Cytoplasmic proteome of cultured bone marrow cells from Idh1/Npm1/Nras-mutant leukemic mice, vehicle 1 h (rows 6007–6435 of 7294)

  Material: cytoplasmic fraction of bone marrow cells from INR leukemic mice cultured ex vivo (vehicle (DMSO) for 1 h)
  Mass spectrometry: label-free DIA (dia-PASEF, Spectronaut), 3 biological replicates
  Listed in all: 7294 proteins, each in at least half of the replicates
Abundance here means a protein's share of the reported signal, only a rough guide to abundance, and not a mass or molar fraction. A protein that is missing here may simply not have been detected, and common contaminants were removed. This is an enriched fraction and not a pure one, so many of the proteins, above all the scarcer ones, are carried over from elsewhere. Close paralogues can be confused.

gene	amount (ppm)	annotated_in
Letm1	3.8	mitochondrion
Pofut2	3.8	endoplasmic reticulum and Golgi
Pagr1a	3.8	nucleus
Bbx	3.8	nucleus
B3GNT2	3.8	Golgi
Acot13	3.8	cytoplasm and cytosol
Kansl2	3.8	nucleus and mitochondrion
Sumf2	3.8	endoplasmic reticulum
Mex3c	3.8	nucleus and cytoplasm
Terf2	3.8	nucleus and chromosome
Pard6b	3.8	cytoplasm and cell membrane
Rabgap1l	3.8	early endosome and Golgi
Ccdc137	3.8	chromosome
Tpgs1	3.8	cytoplasm and cytoskeleton
Tbc1d14	3.8	Golgi
Atpaf1	3.8	mitochondrion
Mcm10	3.8	nucleus
Nhej1	3.8	nucleus and chromosome
Ercc8	3.8	nucleus and chromosome
Acsf2	3.8	mitochondrion
Mis18a	3.8	nucleus and chromosome
Afdn	3.8	cell junction and adherens junction
Lin52	3.7	
Tyro3	3.7	cell membrane
Ube2g2	3.7	endoplasmic reticulum and lipid droplet
Cenps	3.7	nucleus and chromosome
Tmx4	3.7	nucleus and endoplasmic reticulum
Ing3	3.7	nucleus
Il4i1	3.7	secreted and cytoplasmic vesicle
Mfsd10	3.7	nucleus and cell membrane
Zfpl1	3.7	Golgi
Ndufs6	3.7	mitochondrion
Tmx1	3.7	endoplasmic reticulum and mitochondrion
Psrc1	3.7	cytoplasm and cytoskeleton
Tnni1	3.7	
Mfge8	3.7	membrane and secreted
Fpr1	3.7	cell membrane
Gch1	3.7	cytoplasm and nucleus
L1cam	3.7	cell membrane and cell projection
Pdia5	3.7	endoplasmic reticulum
Supt20h	3.7	
Nek4	3.7	cytoplasm and cell projection
Ergic2	3.7	endoplasmic reticulum and Golgi
Tm7sf3	3.7	cell membrane
Il6ra	3.7	cell membrane and secreted
D3Ertd751e	3.7	
Nol8	3.7	nucleus and nucleolus
Cebpd	3.7	nucleus
Glrx5	3.7	mitochondrion
Ehmt1	3.7	nucleus and chromosome
Plcb1	3.7	nucleus and cytoplasm
Nthl1	3.6	nucleus and mitochondrion
Rbmx2	3.6	nucleus
Tars2	3.6	mitochondrion
Phf11	3.6	nucleus
Oip5	3.6	nucleus and chromosome
Srprb	3.6	endoplasmic reticulum
Aga	3.6	lysosome
Mrps16	3.6	mitochondrion
Kif20b	3.6	nucleus and cytoplasm
Habp4	3.6	nucleus and cytoplasm
Zdhhc20	3.6	Golgi and cell membrane
Fam117b	3.6	
Q149G0	3.6	
Hgsnat	3.6	lysosome
Alg5	3.6	endoplasmic reticulum
Enkd1	3.6	cytoplasm and cytoskeleton
Mtf2	3.6	nucleus
Stt3b	3.6	endoplasmic reticulum
Mrpl40	3.6	mitochondrion
Glipr1	3.6	membrane
Ahdc1	3.6	nucleus and chromosome
Stk25	3.6	cytoplasm and Golgi
Dnajc12	3.6	cytoplasm
Ccnd2	3.6	nucleus and cytoplasm
Zcchc9	3.6	nucleus and nucleolus
Katnal1	3.6	cytoplasm and cytoskeleton
Atp5mk	3.6	mitochondrion
Acsm3	3.6	mitochondrion
Mrpl17	3.6	mitochondrion
Peli1	3.5	chromosome
P3h1	3.5	endoplasmic reticulum and secreted
Degs1	3.5	mitochondrion and endoplasmic reticulum
Ahr	3.5	cytoplasm and nucleus
Gsap	3.5	Golgi
Glt8d1	3.5	membrane
Ift57	3.5	cell projection and cilium
Znf592	3.5	nucleus
Emc10	3.5	secreted and endoplasmic reticulum
Irgm2	3.5	cytoplasmic vesicle membrane and Golgi
Mtx1	3.5	mitochondrion
Odc1	3.5	
Cdk2ap1	3.5	nucleus and chromosome
Sac3d1	3.5	cytoplasm and cytoskeleton
Hspa13	3.5	microsome and endoplasmic reticulum
Slc35b2	3.5	Golgi
Pgrmc2	3.5	membrane and nucleus
Spata2	3.5	cytoplasm and nucleus
Birc5	3.5	cytoplasm and nucleus
Ppfibp2	3.5	
Mmadhc	3.5	cytoplasm and mitochondrion
Emc2	3.5	endoplasmic reticulum
Fam3c	3.5	secreted and cytoplasmic vesicle
Il1rap	3.5	cell membrane and secreted
Zswim7	3.5	nucleus
Znf143	3.5	nucleus
Ndufs2	3.5	mitochondrion
Stx18	3.5	endoplasmic reticulum and Golgi
Sdccag8	3.5	cytoplasm and cytoskeleton
Usp37	3.5	nucleus and chromosome
Gcdh	3.5	mitochondrion
Sdf4	3.5	Golgi
Cadps	3.4	synapse and cytoplasmic vesicle
Pi16	3.4	secreted
Ikzf2	3.4	nucleus
Cdc42ep3	3.4	endomembrane system and cytoplasm
Bcap29	3.4	endoplasmic reticulum
Mkrn1	3.4	
Utp14b	3.4	nucleus and nucleolus
Zc4h2	3.4	cytoplasm and nucleus
Maf1	3.4	nucleus and cytoplasm
Smc6	3.4	nucleus and chromosome
Idnk	3.4	
Etfdh	3.4	mitochondrion
Rala	3.4	cell membrane and cleavage furrow
Gtf3a	3.4	nucleus
Rragb	3.4	cytoplasm and lysosome
Ska2	3.4	cytoplasm and cytoskeleton
Tmed1	3.4	cell membrane and endoplasmic reticulum
Tuba1c	3.4	cytoplasm and cytoskeleton
Macrod1	3.4	nucleus
Bcl6	3.4	nucleus
Bod1	3.4	cytoplasm and cytoskeleton
Nufip1	3.4	nucleus
Ttc3	3.4	nucleus and cytoplasm
Glyctk	3.4	cytoplasm
Pkp3	3.4	nucleus and cell junction
Dgki	3.4	cell projection and axon
Stk11ip	3.4	cytoplasm
Sp2	3.4	nucleus
Cbfa2t2	3.3	nucleus
Plxna1	3.3	cell membrane
Pbx2	3.3	nucleus
P2rx4	3.3	cell membrane and lysosome
Alg13	3.3	endoplasmic reticulum
Chst12	3.3	Golgi
Ssbp3	3.3	nucleus
Prkab2	3.3	
Nenf	3.3	secreted and extracellular space
Wnk2	3.3	cytoplasm and cell membrane
Chd6	3.3	nucleus and nucleoplasm
Fcgrt	3.3	cell membrane and endosome membrane
Yju2b	3.3	nucleus
Fcf1	3.3	nucleus and nucleolus
Mtus1	3.3	mitochondrion and Golgi
Rcbtb1	3.3	nucleus
Ubxn2a	3.3	Golgi and endoplasmic reticulum
Rgs2	3.3	cell membrane and cytoplasm
Rusc1	3.3	cytoplasm and nucleus
Cep44	3.3	cytoplasm and cytoskeleton
Col1a1	3.3	secreted and extracellular space
Pi4k2b	3.3	cytoplasm and cytosol
Arhgap12	3.3	
Lrr1	3.3	nucleus
Fem1c	3.3	
Suv39h1	3.3	nucleus and nucleoplasm
Zfp646	3.3	
Ptrh2	3.3	mitochondrion
Cpt2	3.3	mitochondrion
Il1b	3.3	cytoplasm and cytosol
Ints6l	3.3	
Pcgf6	3.3	nucleus
Cdk16	3.2	cytoplasm and cytoplasmic vesicle
Auh	3.2	mitochondrion
Bri3bp	3.2	mitochondrion
Spryd4	3.2	
Tbc1d10a	3.2	cell projection and microvillus
Mtfr1l	3.2	mitochondrion
Mrps26	3.2	mitochondrion
Pacc1	3.2	cell membrane
Selenot	3.2	endoplasmic reticulum
Capn5	3.2	
Epc1	3.2	nucleus and cytoplasm
Cenpu	3.2	cytoplasm and nucleus
Ndufb1	3.2	mitochondrion
Mrpl45	3.2	mitochondrion
Tgif1	3.2	nucleus
Rnf34	3.2	cell membrane and endomembrane system
Bcl9l	3.2	nucleus
Prelid1	3.2	mitochondrion
Wdcp	3.2	
Nabp2	3.2	nucleus
Znf512	3.2	nucleus
Rchy1	3.2	nucleus and cytoplasm
Mtbp	3.2	
Sigirr	3.2	membrane
Zhx2	3.2	nucleus
St3gal1	3.2	Golgi and secreted
Gpx3	3.2	secreted
Vps37a	3.2	late endosome membrane and nucleus
Rad54b	3.2	nucleus
Atp8a1	3.2	cytoplasmic vesicle and secretory vesicle
Lmo4	3.2	
Ebp	3.2	endoplasmic reticulum and nucleus
Hira	3.2	nucleus and pml body
Fam53b	3.2	nucleus
Ift80	3.2	cytoplasm and cytoskeleton
Kifc3	3.2	cytoplasm and cytoskeleton
Ccdc69	3.2	cytoplasm and cytoskeleton
Nrm	3.2	nucleus
Hsd11b1	3.2	endoplasmic reticulum
Znf385a	3.2	cytoplasm and nucleus
Fosb	3.2	nucleus
Ndufb3	3.2	mitochondrion
Fbxl14	3.2	cytoplasm
Adam15	3.2	endomembrane system and cell junction
Ormdl2	3.2	endoplasmic reticulum
Rgcc	3.1	cytoplasm and nucleus
Uxs1	3.1	Golgi
Det1	3.1	nucleus
Znf800	3.1	nucleus
Nsmce2	3.1	nucleus and chromosome
Pacsin1	3.1	cytoplasm and cell projection
Cep63	3.1	cytoplasm and cytoskeleton
Mga	3.1	nucleus
Galnt7	3.1	Golgi
Thap4	3.1	cytoplasm and nucleus
Rreb1	3.1	nucleus
Ccne2	3.1	nucleus
Slc12a4	3.1	cell membrane
Ehd2	3.1	cell membrane and membrane
Jdp2	3.1	nucleus
Med13	3.1	nucleus
Scarb2	3.1	lysosome
Actr6	3.1	cytoplasm and cytoskeleton
Ostc	3.1	endoplasmic reticulum and membrane
Lonp2	3.1	peroxisome
Iscu	3.1	mitochondrion
Dcaf12	3.1	cytoplasm and cytoskeleton
Tcp11l1	3.1	
Slc44a1	3.1	cell membrane and mitochondrion
Rnf149	3.1	membrane
Gimap9	3.1	
Tent2	3.1	cytoplasm and nucleus
Olfm4	3	secreted and extracellular space
Wrap73	3	cytoplasm and cytoskeleton
Ndufa6	3	mitochondrion
Ski	3	nucleus
Mrpl10	3	mitochondrion
Lemd3	3	nucleus
Ccdc85c	3	cell junction and tight junction
Kat2b	3	nucleus and cytoplasm
Ccdc32	3	membrane and coated pit
Zcchc10	3	
Dpy19l1	3	endoplasmic reticulum
Cenpp	3	nucleus and chromosome
Fahd1	3	mitochondrion and cytoplasm
Derl1	3	endoplasmic reticulum
Q8C708	3	membrane
Pla2g7	3	secreted and extracellular space
Slc4a2	3	apical cell membrane and basolateral cell membrane
Cobll1	3	
Znf354c	3	nucleus and cytoplasm
Gzme	3	cytolytic granule
Slc4a7	3	basolateral cell membrane and apical cell membrane
Bard1	3	nucleus and cytoplasm
Fam83d	3	cytoplasm and cytoskeleton
Orc2	3	nucleus
Uqcrq	3	mitochondrion
Klf2	3	nucleus
Cul7	3	cytoplasm and cytoskeleton
Ets2	3	nucleus
Stard8	3	cell junction and focal adhesion
Cdkal1	3	endoplasmic reticulum
Nckap5l	3	cytoplasm and cytoskeleton
Znf106	3	nucleus and nucleolus
Pigu	3	endoplasmic reticulum
Faap20	3	nucleus and chromosome
Ncs1	3	Golgi and postsynaptic density
Clec5a	3	cell membrane
Fut11	3	endoplasmic reticulum
Togaram1	3	cell projection and cilium
Kbtbd8	3	cytoplasm and cytoskeleton
Tcf12	2.9	nucleus
Nr1i2	2.9	nucleus
Gpr84	2.9	cell membrane
Fbxo25	2.9	nucleus
Rab3a	2.9	cytoplasm and cytosol
Med6	2.9	nucleus
Poll	2.9	nucleus
Znrf1	2.9	endosome and lysosome
Smtn	2.9	cytoplasm and cytoskeleton
Cib1	2.9	membrane and cell membrane
Ift20	2.9	Golgi and cytoplasm
Aspm	2.9	cytoplasm and cytoskeleton
Ccdc28b	2.9	cytoplasm and cytoskeleton
Zdhhc5	2.9	cell membrane
Grm1	2.9	cell membrane and postsynaptic cell membrane
Crocc	2.9	cytoplasm and cytoskeleton
Rassf3	2.9	cytoplasm and cytoskeleton
Kmt2e	2.9	chromosome and cytoplasm
Dvl1	2.9	cell membrane and cytoplasm
Pde1b	2.9	cytoplasm and cytosol
Ttc14	2.9	
Tmco1	2.9	endoplasmic reticulum and Golgi
Slc35e1	2.9	membrane
Lysmd1	2.9	
Bora	2.9	
Mthfd2	2.9	mitochondrion
Kmt5c	2.9	nucleus and chromosome
Znf524	2.9	nucleus
Lbp	2.9	secreted and cytoplasmic granule membrane
Ankrd16	2.9	cytoplasm and nucleus
Ppp2r3d	2.8	
Mgst1	2.8	endoplasmic reticulum and mitochondrion
Sfmbt1	2.8	nucleus
Atl2	2.8	endoplasmic reticulum
Epc2	2.8	nucleus
Znf740	2.8	nucleus
Entpd1	2.8	membrane and caveola
Apoe	2.8	secreted and extracellular space
Cdkn2a	2.8	cytoplasm and nucleus
Pot1	2.8	nucleus and chromosome
Cd300lf	2.8	cell membrane
Nfam1	2.8	cell membrane
Rpp21	2.8	nucleus and nucleolus
Slc7a11	2.8	cell membrane and cell projection
H2-DMb1	2.8	late endosome membrane and lysosome
Ltb4r	2.8	cell membrane
Nos1ap	2.8	cell projection and filopodium
Acy3	2.8	apical cell membrane and cytoplasm
Mrps34	2.8	mitochondrion
Rai1	2.8	cytoplasm and nucleus
Sirt6	2.8	nucleus and chromosome
Uqcr10	2.8	mitochondrion
Rnf111	2.8	nucleus and cytoplasm
Vsir	2.8	cell membrane
Dab2ip	2.8	cytoplasm and cell membrane
Pdpr	2.8	mitochondrion
Ifi205a	2.8	nucleus
Mrpl50	2.8	mitochondrion
Q9CR55	2.8	
Rfxank	2.8	cytoplasm and nucleus
Notch2	2.8	cell membrane and nucleus
Plod1	2.8	rough endoplasmic reticulum membrane
Grb14	2.8	cytoplasm and endosome membrane
Mafb	2.8	nucleus
Sgo1	2.8	nucleus and chromosome
Arl6	2.8	cell projection and cilium membrane
Tlr9	2.8	endoplasmic reticulum and endosome
Adpgk	2.8	secreted
Msmo1	2.8	endoplasmic reticulum
Znf131	2.8	nucleus
Slc15a4	2.8	lysosome and endosome membrane
Incenp	2.8	chromosome and centromere
Mrps28	2.7	mitochondrion
Dnajb5	2.7	
Kctd6	2.7	cytoplasm and myofibril
Ctnnb1	2.7	cytoplasm and nucleus
Ptprs	2.7	cell membrane and cell projection
Rhbdf2	2.7	endoplasmic reticulum
Lpcat1	2.7	endoplasmic reticulum and Golgi
Q91WE4	2.7	endoplasmic reticulum and lipid droplet
Prkca	2.7	cytoplasm and cell membrane
Cep128	2.7	cytoplasm and cytoskeleton
Anapc11	2.7	cytoplasm and nucleus
Snapc1	2.7	nucleus
Adap2	2.7	cytoplasm and cell membrane
Obscn	2.7	cytoplasm and myofibril
Cfp	2.7	secreted
Mzt1	2.7	cytoplasm and cytoskeleton
Esyt2	2.7	cell membrane and endoplasmic reticulum
Plekhf1	2.7	nucleus and cytoplasm
Med29	2.7	nucleus
Oas1a	2.7	cytoplasm and mitochondrion
H2ax	2.7	nucleus and chromosome
Nadk2	2.7	mitochondrion
Numbl	2.7	cytoplasm
Chchd3	2.7	mitochondrion and cytoplasm
Acd	2.7	nucleus and chromosome
Nrros	2.7	cell membrane and endoplasmic reticulum
Eci2	2.7	mitochondrion and peroxisome
Tvp23b	2.7	membrane
Tnnt1	2.7	
Reep3	2.7	endoplasmic reticulum
Trim44	2.7	
Ino80	2.7	cytoplasm and nucleus
Msantd4	2.7	
Mrpl58	2.7	mitochondrion
Rprd2	2.7	
Arfrp1	2.7	Golgi
Mrpl55	2.6	mitochondrion
Ccdc59	2.6	nucleus
Tnf	2.6	cell membrane and membrane
Cep83	2.6	cytoplasm and cytoskeleton
Mknk2	2.6	cytoplasm and nucleus
Znf568	2.6	nucleus
Vapb	2.6	endoplasmic reticulum
Tmem176b	2.6	nucleus
Ptcd3	2.6	mitochondrion
Tfb1m	2.6	mitochondrion
Alyref2	2.6	nucleus and cytoplasm
Gspt2	2.6	cytoplasm
Cenpc	2.6	nucleus and chromosome
Arhgap19	2.6	
Tepsin	2.6	Golgi and cytoplasmic vesicle
Slc25a13	2.6	mitochondrion
Atxn1	2.6	cytoplasm and nucleus
Xrcc5	2.6	nucleus and nucleolus
Mettl23	2.6	nucleus and cytoplasm
Mbnl2	2.6	nucleus and cytoplasm
Rabac1	2.6	cell membrane and cytoplasm
Cpa3	2.6	cytoplasmic vesicle and secretory vesicle
Neurl4	2.6	cytoplasm and cytoskeleton
Ndufs5	2.6	mitochondrion
Smyd4	2.6	nucleus and cytoplasm
Snx21	2.6	cytoplasmic vesicle membrane and early endosome membrane
Sidt2	2.6	lysosome and cell membrane
Kdelr1	2.6	Golgi and cytoplasmic vesicle
Cep57l1	2.6	cytoplasm and cytoskeleton
Net1	2.6	cytoplasm and nucleus
Fnip2	2.6	lysosome and cytoplasm
Pdhx	2.6	mitochondrion
Sptlc2	2.6	endoplasmic reticulum
COA4	2.6	mitochondrion
Rad51b	2.6	nucleus
Otulinl	2.6	cytoplasm and endoplasmic reticulum
Ankrd11	2.6	nucleus
Dpm1	2.6	endoplasmic reticulum